# Proteins in surgically removed disc-region tissue from human spinal tuberculosis (rows 1–462 of 1386)

Tissue from the intervertebral disc region was removed during surgery from patients with spinal tuberculosis, an infection of the vertebrae and discs by Mycobacterium tuberculosis. Such lesions often contain inflammatory cells, pus and necrotic material alongside the remaining disc matrix. Proteins were extracted with a detergent buffer, digested with trypsin and quantified label-free.

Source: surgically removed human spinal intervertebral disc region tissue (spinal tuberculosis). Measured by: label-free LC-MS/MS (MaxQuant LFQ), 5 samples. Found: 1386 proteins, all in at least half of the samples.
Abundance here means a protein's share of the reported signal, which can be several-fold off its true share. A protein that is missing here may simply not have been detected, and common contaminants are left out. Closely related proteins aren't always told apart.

Neutrophil defensin 3 (DEFA3): 13%; Myeloperoxidase (MPO): 7.3%; Glyceraldehyde-3-phosphate dehydrogenase (GAPDH): 5.1%; Histone H2A type 2-C (H2AC20/H2AC18/H2AJ/…): 4.4%; Azurocidin (AZU1): 4%; Histone H3.2 (H3C15/H3C1/H3-4/…): 3.9%; Histone H4 (H4C1): 3.6%; Vimentin (VIM): 2.3%; Pyruvate kinase PKM (PKM): 2.1%; Complement C3 (C3): 1.5%; Alpha-1-antitrypsin (SERPINA1): 1.4%; Lysozyme C (LYZ): 1.3%; Cathepsin G (CTSG): 1.3%; Ig-like domain-containing protein (Q8NEJ1): 1.1%; L-lactate dehydrogenase A chain (LDHA): 0.81%; Biglycan (BGN): 0.81%; HBA2: 0.79%; Clusterin (CLU): 0.77%; Fibrinogen beta chain (FGB): 0.77%; Prolargin (PRELP): 0.69%; Apolipoprotein B-100 (APOB): 0.64%; Fibulin-1 (FBLN1): 0.59%; Fibronectin (FN1): 0.56%; Vitronectin (VTN): 0.56%.
Bifunctional glutamate/proline--tRNA ligase (EPRS1): 0.54%; Immunoglobulin heavy constant mu (IGHM): 0.54%; Fibrinogen alpha chain (FGA): 0.51%; Decorin (DCN): 0.49%; Tryptophan--tRNA ligase, cytoplasmic (WARS1): 0.48%; ATP synthase F(1) complex subunit alpha, mitochondrial (ATP5F1A): 0.48%; Fibrinogen gamma chain (FGG): 0.44%; Pigment epithelium-derived factor (SERPINF1): 0.43%; Neutrophil elastase (ELANE): 0.42%; Apolipoprotein A-I (APOA1): 0.42%; Myosin-9 (MYH9): 0.42%; Histone H1.4 (H1-4/H1-1): 0.41%; Coronin-1A (CORO1A): 0.41%; Macrophage migration inhibitory factor (MIF): 0.37%; Immunoglobulin heavy constant gamma 3 (IGHG3): 0.33%; Malate dehydrogenase, mitochondrial (MDH2): 0.33%; Clathrin heavy chain 1 (CLTC): 0.32%; Spectrin alpha chain, erythrocytic 1 (SPTA1): 0.32%; Complement component C9 (C9): 0.32%; Malate dehydrogenase, cytoplasmic (MDH1): 0.31%; Phosphoglycerate kinase 1 (PGK1): 0.3%; Hemoglobin subunit delta (HBD): 0.29%; Chondroadherin (CHAD): 0.27%; C4b-binding protein alpha chain (C4BPA): 0.26%.
Prohibitin-2 (PHB2): 0.25%; GTP-binding nuclear protein Ran (RAN): 0.25%; Endoplasmin (HSP90B1): 0.24%; Aggrecan core protein (ACAN): 0.24%; L-lactate dehydrogenase B chain (LDHB): 0.24%; ADP/ATP translocase 3 (SLC25A6): 0.24%; Aconitate hydratase, mitochondrial (ACO2): 0.23%; Mimecan (OGN): 0.23%; Inter-alpha-trypsin inhibitor heavy chain H2 (ITIH2): 0.22%; ATP synthase F(1) complex subunit beta, mitochondrial (ATP5F1B): 0.21%; Actin-related protein 3 (ACTR3): 0.21%; 6-phosphogluconate dehydrogenase, decarboxylating (PGD): 0.2%; Putative elongation factor 1-alpha-like 3 (EEF1A1P5/EEF1A1): 0.2%; Band 3 anion transport protein (SLC4A1): 0.2%; Histone H1.5 (H1-5): 0.2%; Eosinophil cationic protein (RNASE3): 0.2%; Acylamino-acid-releasing enzyme (APEH): 0.2%; Large ribosomal subunit protein eL13 (RPL13): 0.2%; Heat shock cognate 71 kDa protein (HSPA8): 0.19%; Small ribosomal subunit protein uS13 (RPS18): 0.19%; Cartilage oligomeric matrix protein (COMP): 0.19%; Leukotriene A-4 hydrolase (LTA4H): 0.19%; Ceruloplasmin (CP): 0.19%; Peroxiredoxin-6 (PRDX6): 0.18%.
Inter-alpha-trypsin inhibitor heavy chain H4 (ITIH4): 0.18%; ATP-citrate synthase (ACLY): 0.18%; Flavin reductase (NADPH) (BLVRB): 0.18%; C-1-tetrahydrofolate synthase, cytoplasmic (MTHFD1): 0.17%; Spectrin beta chain, erythrocytic (SPTB): 0.17%; Complement C1q subcomponent subunit C (C1QC): 0.17%; WD repeat-containing protein 1 (WDR1): 0.17%; Prohibitin 1 (PHB1): 0.17%; Peptidyl-prolyl cis-trans isomerase A (PPIA): 0.17%; Stomatin (STOM): 0.16%; Trifunctional enzyme subunit alpha, mitochondrial (HADHA): 0.15%; Cytoplasmic aconitate hydratase (ACO1): 0.15%; Protein 4.2 (EPB42): 0.15%; Filamin-A (FLNA): 0.15%; Large ribosomal subunit protein uL5 (RPL11): 0.15%; Peroxiredoxin-2 (PRDX2): 0.15%; Alpha-actinin-1 (ACTN1): 0.15%; Endoplasmic reticulum chaperone BiP (HSPA5): 0.15%; Large ribosomal subunit protein eL6 (RPL6): 0.15%; Deoxynucleoside triphosphate triphosphohydrolase SAMHD1 (SAMHD1): 0.14%; Ras GTPase-activating-like protein IQGAP1 (IQGAP1): 0.14%; Apolipoprotein E (APOE): 0.14%; Small ribosomal subunit protein uS15 (RPS13): 0.14%; Proteasome subunit alpha type-1 (PSMA1): 0.13%.
Large ribosomal subunit protein uL30 (RPL7): 0.13%; Lumican (LUM): 0.13%; Small ribosomal subunit protein uS14 (RPS29): 0.13%; X-ray repair cross-complementing protein 6 (XRCC6): 0.13%; T-complex protein 1 subunit eta (CCT7): 0.13%; Proteoglycan 4 (PRG4): 0.13%; Ferritin light chain (FTL): 0.13%; Transitional endoplasmic reticulum ATPase (VCP): 0.12%; Carbonic anhydrase 1 (CA1): 0.12%; Serum amyloid P-component (APCS): 0.12%; Dolichyl-diphosphooligosaccharide--protein glycosyltransferase subunit 1 (RPN1): 0.12%; Large ribosomal subunit protein uL1 (RPL10A): 0.12%; Large ribosomal subunit protein uL4 (RPL4): 0.12%; Large ribosomal subunit protein eL8 (RPL7A): 0.12%; Large ribosomal subunit protein eL29 (RPL29): 0.11%; Alpha-2-macroglobulin (A2M): 0.11%; Complement C1q subcomponent subunit B (C1QB): 0.11%; Galectin-3-binding protein (LGALS3BP): 0.11%; Rab GDP dissociation inhibitor beta (GDI2): 0.11%; Complement component C8 beta chain (C8B): 0.11%; Small ribosomal subunit protein uS5 (RPS2): 0.11%; Heparin cofactor 2 (SERPIND1): 0.11%; Actin-related protein 2 (ACTR2): 0.11%; V-type proton ATPase catalytic subunit A (ATP6V1A): 0.11%.
Prothrombin (F2): 0.1%; Ficolin-3 (FCN3): 0.1%; Lactadherin (MFGE8): 0.1%; Aldehyde dehydrogenase, mitochondrial (ALDH2): 0.1%; Protein S100-A12 (S100A12): 0.1%; Non-selective voltage-gated ion channel VDAC1 (VDAC1): 0.1%; Small ribosomal subunit protein uS4 (RPS9): 0.1%; Trifunctional purine biosynthetic protein adenosine-3 (GART): 0.1%; Cytochrome b-c1 complex subunit 1, mitochondrial (UQCRC1): 0.1%; Elongation factor 2 (EEF2): 0.1%; Trifunctional enzyme subunit beta, mitochondrial (HADHB): 0.097%; Immunoglobulin J chain (JCHAIN): 0.097%; Alpha-1-antichymotrypsin (SERPINA3): 0.096%; Cytochrome b-c1 complex subunit 2, mitochondrial (UQCRC2): 0.096%; Aldehyde dehydrogenase family 16 member A1 (ALDH16A1): 0.095%; Isocitrate dehydrogenase [NADP], mitochondrial (IDH2): 0.095%; 60 kDa heat shock protein, mitochondrial (HSPD1): 0.094%; Small ribosomal subunit protein eS1 (RPS3A): 0.091%; Fructose-bisphosphate aldolase A (ALDOA): 0.089%; Alpha-enolase (ENO1): 0.089%; Large ribosomal subunit protein eL18 (RPL18): 0.089%; Thymidine phosphorylase (TYMP): 0.089%; Eukaryotic initiation factor 4A-I (EIF4A1): 0.088%; Peroxiredoxin-1 (PRDX1): 0.087%.
Protein S100-A8 (S100A8): 0.087%; Heat shock protein HSP 90-beta (HSP90AB1): 0.086%; Plasminogen (PLG): 0.086%; Myosin-reactive immunoglobulin light chain variable region (Q9UL78): 0.086%; Bifunctional purine biosynthesis protein ATIC (ATIC): 0.085%; Histone H3-7 (H3-7): 0.085%; Small ribosomal subunit protein uS3 (RPS3): 0.084%; Large ribosomal subunit protein uL3 (RPL3): 0.084%; Protein S100-A9 (S100A9): 0.084%; Actin-related protein 2/3 complex subunit 1B (ARPC1B): 0.083%; Histone H2A type 1-C (H2AC6/H2AC25/H2AC4/…): 0.083%; Coronin-1C (CORO1C): 0.082%; Ubiquitin-like modifier-activating enzyme 1 (UBA1): 0.08%; ATP synthase peripheral stalk subunit OSCP, mitochondrial (ATP5PO): 0.08%; Cartilage intermediate layer protein 1 (CILP): 0.079%; Aspartate aminotransferase, mitochondrial (GOT2): 0.079%; Apolipoprotein A-IV (APOA4): 0.079%; Lactotransferrin (LTF): 0.079%; Dihydropyrimidinase-related protein 2 (DPYSL2): 0.078%; Chloride intracellular channel protein 1 (CLIC1): 0.078%; Leukocyte elastase inhibitor (SERPINB1): 0.077%; Sulfide:quinone oxidoreductase, mitochondrial (SQOR): 0.077%; Citrate synthase, mitochondrial (CS): 0.077%; Complement C5 (C5): 0.077%.
Actin-related protein 2/3 complex subunit 4 (ARPC4): 0.076%; Small ribosomal subunit protein eS4, X isoform (RPS4X): 0.073%; Programmed cell death 6-interacting protein (PDCD6IP): 0.072%; Guanine nucleotide-binding protein G(I)/G(S)/G(T) subunit beta-2 (GNB2): 0.071%; Fascin (FSCN1): 0.07%; Serum paraoxonase/arylesterase 1 (PON1): 0.07%; Hexokinase-1 (HK1): 0.068%; Purine nucleoside phosphorylase (PNP): 0.068%; Protein disulfide-isomerase A6 (PDIA6): 0.067%; Adenylate kinase isoenzyme 1 (AK1): 0.067%; Nicotinamide phosphoribosyltransferase (NAMPT): 0.066%; Cathepsin D (CTSD): 0.066%; Elongation factor 1-gamma (EEF1G): 0.064%; Actin-related protein 2/3 complex subunit 2 (ARPC2): 0.064%; Dipeptidyl peptidase 3 (DPP3): 0.063%; Glucose-6-phosphate 1-dehydrogenase (G6PD): 0.063%; Proteasome subunit alpha type-6 (PSMA6): 0.062%; Flotillin-1 (FLOT1): 0.062%; Heat shock protein HSP 90-alpha (HSP90AA1): 0.062%; Large ribosomal subunit protein eL33 (RPL35A): 0.061%; Ribonuclease 4 (RNASE4): 0.06%; Importin subunit beta-1 (KPNB1): 0.06%; T-complex protein 1 subunit gamma (CCT3): 0.06%; Aspartate aminotransferase, cytoplasmic (GOT1): 0.059%.
Large ribosomal subunit protein eL19 (RPL19): 0.059%; Cytochrome c oxidase subunit 6C (COX6C): 0.058%; ATP-dependent 6-phosphofructokinase, platelet type (PFKP): 0.057%; Small ribosomal subunit protein eS7 (RPS7): 0.057%; Small ribosomal subunit protein eS17 (RPS17): 0.057%; Bisphosphoglycerate mutase (BPGM): 0.056%; Large ribosomal subunit protein eL32 (RPL32): 0.056%; Ras-related C3 botulinum toxin substrate 2 (RAC2/RAC1): 0.056%; Carbonic anhydrase 2 (CA2): 0.056%; Phosphoglucomutase-1 (PGM1): 0.056%; ATP-dependent 6-phosphofructokinase, liver type (PFKL): 0.055%; Large ribosomal subunit protein eL34 (RPL34): 0.055%; Glycogen phosphorylase, liver form (PYGL): 0.055%; Protein 4.1 (EPB41): 0.054%; Large ribosomal subunit protein uL29 (RPL35): 0.054%; Signal transducer and activator of transcription 1-alpha/beta (STAT1): 0.054%; Small ribosomal subunit protein RACK1 (RACK1): 0.054%; Vitamin K-dependent protein S (PROS1): 0.054%; Large ribosomal subunit protein uL22 (RPL17): 0.054%; V-type proton ATPase subunit B, brain isoform (ATP6V1B2): 0.054%; Myosin light polypeptide 6 (MYL6): 0.053%; Adenylyl cyclase-associated protein 1 (CAP1): 0.053%; 26S proteasome regulatory subunit 7 (PSMC2): 0.052%; Cytochrome b-c1 complex subunit 8 (UQCRQ): 0.052%.
Elongation factor Tu, mitochondrial (TUFM): 0.052%; Small ribosomal subunit protein uS7 (RPS5): 0.052%; Glutathione peroxidase 1 (GPX1): 0.052%; Large ribosomal subunit protein eL22 (RPL22): 0.051%; Dihydrolipoyl dehydrogenase, mitochondrial (DLD): 0.051%; Hyaluronan and proteoglycan link protein 1 (HAPLN1): 0.051%; Haptoglobin (HP): 0.051%; Complement C1r subcomponent (C1R): 0.05%; EH domain-containing protein 4 (EHD4): 0.05%; S-formylglutathione hydrolase (ESD): 0.05%; Profilin-1 (PFN1): 0.048%; Antileukoproteinase (SLPI): 0.048%; Serpin H1 (SERPINH1): 0.048%; 26S proteasome non-ATPase regulatory subunit 2 (PSMD2): 0.047%; Sulfhydryl oxidase 1 (QSOX1): 0.047%; Ribonuclease inhibitor (RNH1): 0.046%; Mitochondrial adenyl nucleotide antiporter SLC25A24 (SLC25A24): 0.046%; Adenosine 5'-monophosphoramidase HINT1 (HINT1): 0.046%; Fermitin family homolog 3 (FERMT3): 0.046%; Single-stranded DNA-binding protein, mitochondrial (SSBP1): 0.046%; Proteasome subunit alpha type-5 (PSMA5): 0.045%; GDP-L-fucose synthase (GFUS): 0.045%; Succinate dehydrogenase [ubiquinone] flavoprotein subunit, mitochondrial (SDHA): 0.045%; Solute carrier family 25 member 3 (SLC25A3): 0.044%.
Solute carrier family 2, facilitated glucose transporter member 3 (SLC2A3/SLC2A14): 0.044%; Large ribosomal subunit protein uL23 (RPL23A): 0.044%; T-complex protein 1 subunit theta (CCT8): 0.044%; T-complex protein 1 subunit epsilon (CCT5): 0.044%; Cytosolic non-specific dipeptidase (CNDP2): 0.044%; Small ribosomal subunit protein uS17 (RPS11): 0.043%; T-complex protein 1 subunit delta (CCT4): 0.043%; Cytosol aminopeptidase (LAP3): 0.042%; Small ribosomal subunit protein eS19 (RPS19): 0.042%; Guanine nucleotide-binding protein G(i) subunit alpha-2 (GNAI2): 0.042%; Large ribosomal subunit protein eL21 (RPL21): 0.042%; Fibromodulin (FMOD): 0.042%; Dynamin-2 (DNM2): 0.042%; Fatty acid synthase (FASN): 0.041%; Alpha-actinin-4 (ACTN4): 0.041%; N-acetylneuraminate-9-phosphate synthase (NANS): 0.041%; Hexokinase-3 (HK3): 0.041%; Tropomyosin alpha-3 chain (TPM3): 0.041%; Very long-chain specific acyl-CoA dehydrogenase, mitochondrial (ACADVL): 0.041%; DNA-dependent protein kinase catalytic subunit (PRKDC): 0.041%; Coatomer subunit alpha (COPA): 0.04%; Nuclear transport factor 2 (NUTF2): 0.04%; Platelet factor 4 (PF4): 0.04%; Antithrombin-III (SERPINC1): 0.04%.
3-ketoacyl-CoA thiolase, mitochondrial (ACAA2): 0.039%; Stress-70 protein, mitochondrial (HSPA9): 0.039%; Peptidyl-prolyl cis-trans isomerase B (PPIB): 0.039%; Large ribosomal subunit protein eL30 (RPL30): 0.039%; C-reactive protein (CRP): 0.039%; Small ribosomal subunit protein eS6 (RPS6): 0.038%; Non-selective voltage-gated ion channel VDAC2 (VDAC2): 0.038%; Tripeptidyl-peptidase 1 (TPP1): 0.038%; L-amino-acid oxidase (IL4I1): 0.038%; Large ribosomal subunit protein uL10 (RPLP0/RPLP0P6): 0.038%; Polyadenylate-binding protein 1 (PABPC1): 0.037%; Bactericidal permeability-increasing protein (BPI): 0.037%; Fumarate hydratase, mitochondrial (FH): 0.037%; NAD(P) transhydrogenase, mitochondrial (NNT): 0.037%; Solute carrier family 2, facilitated glucose transporter member 1 (SLC2A1): 0.037%; Catalase (CAT): 0.037%; Proteasome subunit alpha type-7 (PSMA7): 0.037%; Large ribosomal subunit protein uL18 (RPL5): 0.037%; Large ribosomal subunit protein eL43 (RPL37A): 0.036%; Small ribosomal subunit protein uS9 (RPS16): 0.036%; 26S proteasome regulatory subunit 8 (PSMC5): 0.036%; Large ribosomal subunit protein uL6 (RPL9): 0.036%; Serine hydroxymethyltransferase, mitochondrial (SHMT2): 0.035%; Long-chain-fatty-acid--CoA ligase 1 (ACSL1): 0.035%.
Small ribosomal subunit protein eS8 (RPS8): 0.034%; Talin-1 (TLN1): 0.034%; Apolipoprotein A-II (APOA2): 0.034%; Large ribosomal subunit protein eL27 (RPL27): 0.034%; Glia-derived nexin (SERPINE2): 0.034%; F-actin-capping protein subunit beta (CAPZB): 0.033%; Complement component C7 (C7): 0.033%; Putative protein-lysine deacylase ABHD14B (ABHD14B): 0.033%; T-complex protein 1 subunit zeta (CCT6A): 0.033%; T-complex protein 1 subunit beta (CCT2): 0.033%; Core histone macro-H2A.1 (MACROH2A1): 0.032%; Galectin-1 (LGALS1): 0.032%; Transthyretin (TTR): 0.032%; Septin-7 (SEPTIN7): 0.032%; EH domain-containing protein 1 (EHD1): 0.032%; Adenine phosphoribosyltransferase (APRT): 0.032%; Cytoplasmic dynein 1 heavy chain 1 (DYNC1H1): 0.031%; Serum amyloid A-1 protein (SAA1): 0.031%; Guanine nucleotide-binding protein G(I)/G(S)/G(T) subunit beta-1 (GNB1): 0.031%; Isovaleryl-CoA dehydrogenase, mitochondrial (IVD): 0.031%; UTP--glucose-1-phosphate uridylyltransferase (UGP2): 0.031%; Procollagen C-endopeptidase enhancer 1 (PCOLCE): 0.031%; Ficolin-2 (FCN2): 0.031%; Poly(rC)-binding protein 1 (PCBP1): 0.031%.
Scaffold protein ILK (ILK): 0.03%; Glutaminyl-peptide cyclotransferase (QPCT): 0.03%; Sarcoplasmic/endoplasmic reticulum calcium ATPase 2 (ATP2A2): 0.03%; Collagen alpha-1(VI) chain (COL6A1): 0.03%; Actin-related protein 2/3 complex subunit 5 (ARPC5): 0.03%; Unconventional myosin-Ic (MYO1C): 0.03%; Isocitrate dehydrogenase [NADP] cytoplasmic (IDH1): 0.03%; N-acetyl-D-glucosamine kinase (NAGK): 0.03%; Large ribosomal subunit protein uL2 (RPL8): 0.029%; Glutathione S-transferase omega-1 (GSTO1): 0.029%; Phosphoenolpyruvate carboxykinase [GTP], mitochondrial (PCK2): 0.029%; ATP synthase F(1) complex subunit gamma, mitochondrial (ATP5F1C): 0.029%; Kininogen-1 (KNG1): 0.029%; N-acylsphingosine amidohydrolase 1 (ASAH1): 0.028%; Large ribosomal subunit protein eL31 (RPL31): 0.028%; NAD-dependent malic enzyme, mitochondrial (ME2): 0.028%; General vesicular transport factor p115 (USO1): 0.028%; Alpha-2-antiplasmin (SERPINF2): 0.028%; Defensin alpha 4 (DEFA4): 0.028%; NADPH oxidase 2 (CYBB): 0.028%; Protein S100-A4 (S100A4): 0.028%; Ribose-phosphate pyrophosphokinase 1 (PRPS1): 0.027%; Small ribosomal subunit protein uS2 (RPSA): 0.027%; Small ribosomal subunit protein uS11 (RPS14): 0.027%.
Large ribosomal subunit protein uL24 (RPL26/RPL26L1): 0.027%; Calpain-1 catalytic subunit (CAPN1): 0.027%; Dihydropyrimidinase-related protein 3 (DPYSL3): 0.027%; Myeloblastin (PRTN3): 0.027%; Moesin (MSN): 0.027%; Proteasome subunit beta type-2 (PSMB2): 0.026%; Sideroflexin-3 (SFXN3): 0.026%; Dihydrolipoyllysine-residue acetyltransferase component of pyruvate dehydrogenase complex, mitochondrial (DLAT): 0.026%; Carbonyl reductase [NADPH] 1 (CBR1): 0.026%; Ribosomal protein eS27-like (RPS27L/RPS27): 0.026%; Cullin-associated NEDD8-dissociated protein 1 (CAND1): 0.026%; Glutamate dehydrogenase 1, mitochondrial (GLUD1/GLUD2): 0.026%; Protein S100-A6 (S100A6): 0.026%; Puromycin-sensitive aminopeptidase (NPEPPS): 0.025%; Proteasome subunit alpha type-3 (PSMA3): 0.025%; Ras-related protein Rab-1B (RAB1B/RAB1C): 0.025%; Peroxisomal multifunctional enzyme type 2 (HSD17B4): 0.025%; Ficolin-1 (FCN1): 0.024%; Apolipoprotein C-I (APOC1): 0.024%; Antigen peptide transporter 2 (TAP2): 0.024%; Small nuclear ribonucleoprotein Sm D3 (SNRPD3): 0.024%; Small ribosomal subunit protein eS25 (RPS25): 0.024%; Inter-alpha-trypsin inhibitor heavy chain H1 (ITIH1): 0.024%; Peptidoglycan recognition protein 1 (PGLYRP1): 0.024%.
Histone H2A.V (H2AZ2/H2AZ1): 0.024%; Septin-2 (SEPTIN2): 0.024%; Biliverdin reductase A (BLVRA): 0.024%; Calreticulin (CALR): 0.023%; Large ribosomal subunit protein uL15 (RPL27A): 0.023%; Flotillin-2 (FLOT2): 0.023%; Polyunsaturated fatty acid 5-lipoxygenase (ALOX5): 0.023%; Proteasome subunit beta type-5 (PSMB5): 0.022%; Heterogeneous nuclear ribonucleoprotein K (HNRNPK): 0.022%; Cell division control protein 42 homolog (CDC42): 0.022%; 14-3-3 protein zeta/delta (YWHAZ): 0.022%; Insulin-like growth factor-binding protein complex acid labile subunit (IGFALS): 0.022%; Immunoglobulin lambda variable 8-61 (IGLV8-61): 0.022%; Cathelicidin antimicrobial peptide (CAMP): 0.022%; Transketolase (TKT): 0.022%; 6-phosphogluconolactonase (PGLS): 0.021%; Versican core protein (VCAN): 0.021%; ATP-dependent RNA helicase A (DHX9): 0.021%; Adenylosuccinate lyase (ADSL): 0.021%; Pyruvate kinase PKLR (PKLR): 0.021%; Alpha-centractin (ACTR1A): 0.021%; Ras-related protein Rab-7a (RAB7A): 0.021%; Myeloid cell nuclear differentiation antigen (MNDA): 0.021%; T-complex protein 1 subunit alpha (TCP1): 0.021%.
ATP synthase peripheral stalk subunit b, mitochondrial (ATP5PB): 0.021%; Proteasome subunit alpha type-4 (PSMA4): 0.021%; Lipopolysaccharide-binding protein (LBP): 0.02%; Plectin (PLEC): 0.02%; Fructose-1,6-bisphosphatase 1 (FBP1): 0.02%; Glutathione S-transferase P (GSTP1): 0.02%; Electron transfer flavoprotein subunit alpha, mitochondrial (ETFA): 0.02%; Nicotinate phosphoribosyltransferase (NAPRT): 0.02%; Glutamate--cysteine ligase catalytic subunit (GCLC): 0.02%; Barrier-to-autointegration factor (BANF1): 0.02%; 2,4-dienoyl-CoA reductase [(3E)-enoyl-CoA-producing], mitochondrial (DECR1): 0.02%; Prelamin-A/C (LMNA): 0.02%; Charged multivesicular body protein 4b (CHMP4B): 0.02%; Large ribosomal subunit protein uL13 (RPL13A): 0.02%; Tyrosine-protein phosphatase non-receptor type 6 (PTPN6): 0.02%; Matrix Gla protein (MGP): 0.02%; Protein transport protein Sec23A (SEC23A): 0.019%; Far upstream element-binding protein 2 (KHSRP): 0.019%; Serotransferrin (TF): 0.019%; Glycerol kinase (GK/GK3): 0.019%; Rho-related GTP-binding protein RhoG (RHOG): 0.019%; Histone H1.0 (H1-0): 0.019%; Aminopeptidase B (RNPEP): 0.019%; Phosphatidylinositol-glycan-specific phospholipase D (GPLD1): 0.019%.
Y-box-binding protein 1 (YBX1): 0.019%; Cathepsin B (CTSB): 0.018%; Protein argonaute-2 (AGO2): 0.018%; Annexin A11 (ANXA11): 0.018%; Angiotensinogen (AGT): 0.018%; F-actin-capping protein subunit alpha-1 (CAPZA1): 0.018%; S-methyl-5'-thioadenosine phosphorylase (MTAP): 0.018%; Proteasome inhibitor PI31 subunit (PSMF1): 0.018%; Sclerostin (SOST): 0.018%; Plastin-2 (LCP1): 0.018%; Integrin alpha-M (ITGAM): 0.017%; Transcriptional activator protein Pur-alpha (PURA): 0.017%; Large ribosomal subunit protein uL14 (RPL23): 0.017%; V-type proton ATPase subunit d 1 (ATP6V0D1): 0.017%; Platelet-activating factor acetylhydrolase IB subunit alpha1 (PAFAH1B3): 0.017%; Serum amyloid A-4 protein (SAA4): 0.017%; Ras-related protein Rab-11B (RAB11B/RAB11A): 0.017%; X-ray repair cross-complementing protein 5 (XRCC5): 0.017%; Sodium/potassium-transporting ATPase subunit alpha-1 (ATP1A1): 0.017%; Dolichyl-diphosphooligosaccharide--protein glycosyltransferase 48 kDa subunit (DDOST): 0.017%; Proteasome subunit beta type-1 (PSMB1): 0.017%; Large ribosomal subunit protein eL24 (RPL24): 0.017%; Cytochrome b-245 light chain (CYBA): 0.017%; Major vault protein (MVP): 0.016%.
Complement component C8 alpha chain (C8A): 0.016%; 3-mercaptopyruvate sulfurtransferase (MPST): 0.016%; Acetyl-CoA acetyltransferase, mitochondrial (ACAT1): 0.016%; ADP-ribosylation factor 1 (ARF1/ARF3): 0.016%; Epoxide hydrolase 1 (EPHX1): 0.016%; Methylcrotonoyl-CoA carboxylase beta chain, mitochondrial (MCCC2): 0.016%; ATP synthase F(0) complex subunit e, mitochondrial (ATP5ME): 0.016%; ATP synthase F(0) complex subunit g, mitochondrial (ATP5MG): 0.016%; Heat shock 70 kDa protein 4 (HSPA4): 0.016%; Large ribosomal subunit protein uL11 (RPL12): 0.016%; Actin-related protein 2/3 complex subunit 3 (ARPC3): 0.016%; Succinate--CoA ligase [GDP-forming] subunit beta, mitochondrial (SUCLG2): 0.015%; Phosphoglycerate mutase 1 (PGAM1/PGAM2/PGAM4): 0.015%; MICOS complex subunit MIC60 (IMMT): 0.015%; Very-long-chain enoyl-CoA reductase (TECR): 0.015%; Coronin-7 (CORO7): 0.015%; Antigen peptide transporter 1 (TAP1): 0.015%; Protein S100-A11 (S100A11): 0.015%; Histone H2A type 2-B (H2AC21): 0.015%; Ig-like domain-containing protein (Q8TCD0): 0.015%; Translocator protein (TSPO): 0.015%; CD5 antigen-like (CD5L): 0.015%; Aldehyde dehydrogenase 1A1 (ALDH1A1): 0.015%; Actin, alpha skeletal muscle (ACTA1): 0.015%.
Transforming growth factor-beta-induced protein ig-h3 (TGFBI): 0.015%; Protein NipSnap homolog 2 (NIPSNAP2): 0.015%; NADH dehydrogenase [ubiquinone] flavoprotein 1, mitochondrial (NDUFV1): 0.015%; Complement C1q subcomponent subunit A (C1QA): 0.015%; MICOS complex subunit MIC19 (CHCHD3): 0.015%; All-trans-retinol dehydrogenase [NAD(+)] ADH1B (ADH1B/ADH1C/ADH1A): 0.015%.

Neutrophil granule proteins lead the list: defensin 3, myeloperoxidase, azurocidin, cathepsin G and lysozyme. Core histones also rank high, consistent with dense inflammatory infiltrate and breakdown of cells. Disc matrix proteins such as biglycan, prolargin, decorin and chondroadherin appear further down, and blood components including hemoglobin, fibrinogen and complement are also present.